== Metabolites identified in mouse kidney by reversed-phase LC-MS/MS ==

Kidneys from adult male C57BL/6N mice were sampled in a study that traced dietary lysine labelled with six carbon-13 atoms through mouse organs, alongside unlabelled controls. The mice were perfused with cold saline to clear blood, and tissue extracts in acetonitrile, methanol and water were analysed by reversed-phase chromatography with positive-mode mass spectrometry. Molecules were named by library matching of fragment spectra.

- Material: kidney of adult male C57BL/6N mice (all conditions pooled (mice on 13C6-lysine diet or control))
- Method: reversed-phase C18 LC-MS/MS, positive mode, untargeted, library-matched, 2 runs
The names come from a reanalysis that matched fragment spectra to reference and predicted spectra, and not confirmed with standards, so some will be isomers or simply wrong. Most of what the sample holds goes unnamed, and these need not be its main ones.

- Choline | identified in 2 of 2 runs
- Glutamic acid | identified in 2 of 2 runs
- Glycerophosphocholine | identified in 2 of 2 runs
- Hypoxanthine | identified in 2 of 2 runs
- Nicotinamide | identified in 2 of 2 runs
- Phosphocholine | identified in 2 of 2 runs
- Tryptophan | identified in 2 of 2 runs
- Adenosine | identified in 1 of 2 runs
- Arginine | identified in 1 of 2 runs
- CAR 2:0 | identified in 1 of 2 runs
- Cystine | identified in 1 of 2 runs
- Phenylalanine | identified in 1 of 2 runs

Choline, phosphocholine and glycerophosphocholine were all matched; glycerophosphocholine is a major organic osmolyte in the kidney medulla, helping cells tolerate high urea and salt. Purines such as hypoxanthine and adenosine, several amino acids including the disulfide cystine, nicotinamide and acetylcarnitine were also matched.